ISCA2 (Iron-sulfur cluster assembly 2), Gallus gallus

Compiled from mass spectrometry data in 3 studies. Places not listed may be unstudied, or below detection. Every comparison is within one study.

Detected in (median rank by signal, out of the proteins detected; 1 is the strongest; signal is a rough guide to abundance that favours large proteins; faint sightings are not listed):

- brain [no. 3200 of 6300 (1 study)]
- liver [no. 3000 of 5300 (1 study)]
- DT40 cells [no. 3700 of 6100 (1 study)]